Title: IFT52, Intraflagellar transport protein 52 homolog in Homo sapiens

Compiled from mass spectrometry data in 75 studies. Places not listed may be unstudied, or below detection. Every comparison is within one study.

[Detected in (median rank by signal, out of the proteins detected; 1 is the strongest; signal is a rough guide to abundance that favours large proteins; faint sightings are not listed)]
* bronchoalveolar lavage fluid | no. 760 of 4600 (1 study)
* air-liquid interface bronchial epithelial cultures (Homo sapiens with Rhinovirus C) | no. 1300 of 1900 (1 study)
* nasal epithelium ALI culture | no. 2300 of 4300 (1 study)
* nasal epithelium ALI culture (Homo sapiens with Severe acute respiratory syndrome coronavirus 2) | no. 2400 of 4300 (1 study)
* sperm | no. 2600 of 5000 (4 studies, 1600 to 2900)
* iPSC-derived dopaminergic neurons | no. 3400 of 8800 (1 study)
* articular chondrocytes | no. 3900 of 7200 (1 study)
* testis | no. 3500 of 5700 (1 study)
* HEK293 cells | no. 4100 of 7900 (4 studies, 3100 to 7200)
* Flp-In T-REx 293 cells | no. 4300 of 8300 (1 study)
* MFM223 and MDA-MB-231 cells | no. 4000 of 6900 (1 study)
* U2OS cells | no. 4500 of 8700 (1 study)
* urothelial cells | no. 4300 of 7500 (1 study)
* HEK293T cells | no. 4600 of 8300 (8 studies, middle half 4200 to 5400)
* SW480 cells | no. 4600 of 7700 (4 studies, 3800 to 5400)
* MCF-7 cells | no. 4500 of 7100 (2 studies, 3700 to 5200)
* HaCaT cells (Homo sapiens with Human alphaherpesvirus 1) | no. 4300 of 6600 (1 study)
* urothelial cells (Homo sapiens with BK polyomavirus) | no. 4600 of 7500 (1 study)
* KM12SM cells | no. 4400 of 6700 (1 study)
* skin tumor | no. 4300 of 6500 (1 study)
* medulloblastoma | no. 5000 of 8200 (1 study)
* SW620 cells | no. 4500 of 6500 (1 study)
* medulloblastoma tumor | no. 5100 of 8300 (1 study)
* cerebral organoids | no. 4800 of 7300 (2 studies, 4500 to 5100)
* HaCaT cells | no. 4900 of 7700 (2 studies, 3800 to 6000)
* induced pluripotent stem cells | no. 5500 of 9600 (2 studies, 5400 to 5700)
* renal proximal tubular epithelial cells | no. 4900 of 7500 (1 study)
* SK-MEL-28 cells | no. 5900 of 11000 (1 study)
* MDA-MB-468 cells | no. 5900 of 11000 (1 study)
* embryoid bodies | no. 5600 of 9500 (1 study)
* iPSC-derived neural cells | no. 5300 of 8300 (1 study)
* A375 cells | no. 5300 of 8000 (2 studies, 5200 to 5300)
* A549 cells | no. 5200 of 7800 (2 studies, 3800 to 6600)
* renal proximal tubular epithelial cells (Homo sapiens with BK polyomavirus) | no. 5200 of 7500 (1 study)
* SH-SY5Y cells | no. 5700 of 8900 (2 studies, 5200 to 6200)
* iPSC-derived retinal pigment epithelium | no. 5300 of 7600 (1 study)
* 1321N1 cells | no. 6400 of 11000 (1 study)
* prostate cancer cells | no. 6100 of 9600 (1 study)
* iPSC-derived cardiomyocytes | no. 5800 of 8600 (2 studies, 4100 to 7600)
* Merkel cell carcinoma xenograft tumor (Homo sapiens with Mus musculus) | no. 6600 of 11000 (1 study)
* HCT116 cells | no. 7300 of 11000 (1 study)
* Huh7 cells | no. 7300 of 11000 (1 study)

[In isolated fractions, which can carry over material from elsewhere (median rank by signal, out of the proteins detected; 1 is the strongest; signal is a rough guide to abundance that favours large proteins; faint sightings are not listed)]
* ARPE-19 cells, extracellular vesicles | no. 220 of 1700 (1 study)

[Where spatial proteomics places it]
* cytosol (UniProt gives cell projection and cilium) | NCI-H2009 cells, NCI-H727 cells

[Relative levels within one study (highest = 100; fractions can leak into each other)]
* MOLT-14 cells 100, MOLT-3 cells 85, P12-ICHIKAWA cells 75, PF-382 cells 68, down to TALL-104 cells 22
* HEK293T cells 100, CAL-33 cells 52, SK-N-AS cells 41, Jurkat cells 22

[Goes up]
* SARS-CoV-2 infection (24 h) vs mock — human Calu-3 cells — 1.6× (n=3)
* day 14 of neuronal induction vs undifferentiated iPSCs — human iPSC-derived cells carrying doxycycline-inducible NGN2, cultured feeder-free — 1.5× (n=3)
* olaparib plus abiraterone (24 h) vs untreated — patient-derived organoids from metastatic prostate cancer (line B110L) — 2.1× (n=2)
* day 3 vs day 0 of neuronal induction, 2D culture — human ReNcell neural stem cells differentiated into neurons — 1.5× (n=2)
* day 8 vs day 0 of neuronal induction, 2D culture — human ReNcell neural stem cells differentiated into neurons — 1.8× (n=2)
* day 18 vs day 0 of neuronal induction, 2D culture — human ReNcell neural stem cells differentiated into neurons — 1.8× (n=2)
* day 8 vs day 0 of neuronal induction, 3D culture — human ReNcell neural stem cells differentiated into neurons — 1.5× (n=2)
* differentiated vs undifferentiated, wild type — human SH-SY5Y neuroblastoma cells — 2.1× (n=3)
* heterozygous USP7 knockout vs wild type, differentiated — human SH-SY5Y neuroblastoma cells — 3.5× (n=3)
* 8 days vs 0 min of differentiation — human pluripotent stem cells differentiating into cerebral organoids — 1.3× (n=4)

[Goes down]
* STIL vs FOXJ1-negative epithelium — laser-microdissected epithelial cells from human fallopian tube lesions and high-grade serous carcinoma — 1.6× (n=8)
* invasive carcinoma vs FOXJ1-negative epithelium — laser-microdissected epithelial cells from human fallopian tube lesions and high-grade serous carcinoma — 2.2× (n=6)
* chronic heat stress 39 °C for 1 day vs 37 °C, wild type — human HEK293T cells — 1.8× (n=3)
* chronic heat stress 39 °C for 4 days vs 37 °C, wild type — human HEK293T cells — 1.7× (n=3)
* chronic heat stress 39 °C for 4 days vs 37 °C, Hsp90α knockout — human HEK293T cells — 1.9× (n=3)
* DMAG-17 (3 days) vs untreated — proliferative early-passage human IMR90 lung fibroblasts — quantified only in untreated (n=3)
* day 1 vs day 0 of neuronal differentiation — H9 human embryonic stem cells differentiating into induced neurons by NGN2 induction — 1.4× (n=2)
* day 2 vs day 0 of neuronal differentiation — H9 human embryonic stem cells differentiating into induced neurons by NGN2 induction — 1.5× (n=2)
* day 21 of differentiation vs day 0 iPSCs — human Ff-I01 iPSCs differentiated into hepatocyte-like cells in 2D culture — 2.4× (n=3)
* LNCaP prostate cancer cells vs benign RWPE-1 cells, both in MEM — human LNCaP prostate cancer cells vs human RWPE-1 benign prostate epithelial cells — 9.9× (n=3)
* tamoxifen-resistant (TAMR) vs parental, both serum-starved and unstimulated — human MCF7 breast cancer cells — 1.5× (n=3)
* tamoxifen-resistant (TAMR) cells with 4-hydroxytamoxifen vs parental cells in normal medium — human MCF7 breast cancer cells — 1.7× (n=3)
* 5 uM brequinar (24 h) vs DMSO — human PaTu-8988T pancreatic cancer cells — 1.4× (n=3)

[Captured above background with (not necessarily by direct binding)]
* FAME immunoprecipitation vs negative control immunoprecipitation — immunoprecipitates from human HEK293 cells expressing mouse FAME — quantified only in FAME IP (n=6)
* K57A-Rlig1 pull-down vs bead control, menadione-treated cells — pull-downs with recombinant K57A-Rlig1 from lysates of human HEK293 Rlig1-knockout cells vs pull-downs with beads alone from lysates of human HEK293 Rlig1-knockout cells — quantified only in K57A-Rlig1 (n=3)
* GFP-TRIB3 pull-down vs GFP alone — anti-GFP pull-downs from human HEK293T cells transiently expressing GFP-fusion proteins — quantified only in TRIB3 WT (n=3)
* GFP-TRIB3 C-terminal deletion pull-down vs GFP alone — anti-GFP pull-downs from human HEK293T cells transiently expressing GFP-fusion proteins — quantified only in TRIB3 dC (n=3)
* FLAG-TTC30A pull-down vs untagged Cas9 control pull-down — anti-FLAG pull-downs from human HEK293T cells — 330× (n=6)
* FLAG-TTC30B pull-down vs untagged Cas9 control pull-down — anti-FLAG pull-downs from human HEK293T cells — 92× (n=6)
* FLAG-TTC30A pull-down vs untagged control — anti-FLAG pull-downs from human HEK293T cells, serum starved for 16 h — 380× (n=6)
* FLAG-TTC30B pull-down vs untagged control — anti-FLAG pull-downs from human HEK293T cells, serum starved for 16 h — 120× (n=6)
* LCA5 pull-down vs RAF1 control pull-down, in Cas9 control cells — Strep/FLAG-tag pull-downs from human HEK293T cells — 540× (n=4)
* IFT88 pull-down vs RAF1 control pull-down, in Cas9 control cells — Strep/FLAG-tag pull-downs from human HEK293T cells — 120× (n=4)
* TTC30A wild type pull-down vs RAF1 control pull-down — Strep-Tactin pull-downs from human HEK293T cells transiently transfected with Strep/FLAG-tagged bait — 80× (n=6)
* TTC30B wild type pull-down vs RAF1 control pull-down — Strep-Tactin pull-downs from human HEK293T cells transiently transfected with Strep/FLAG-tagged bait — 39× (n=6)
* TTC30A wild type pull-down vs control-transfected cells — Strep-Tactin pull-downs from human HEK293T cells — 340× (n=6)
* TTC30B wild type pull-down vs control-transfected cells — Strep-Tactin pull-downs from human HEK293T cells — 62× (n=6)
* V5-CT45 pull-down vs V5 alone — anti-V5 pull-downs from human OVCAR5 ovarian cancer cells — quantified only in OVCAR5 V5-CT45 (n=3)

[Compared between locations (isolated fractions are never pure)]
* FOXJ1-positive vs FOXJ1-negative epithelium — laser-microdissected epithelial cells from human fallopian tube lesions and high-grade serous carcinoma — 2.9× higher (n=25)

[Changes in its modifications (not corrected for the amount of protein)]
* K122 acetylation (Q9Y366): MS-275 (3 µM, 24 h) vs untreated — human HAP1 cells — 1.4× higher (n=3)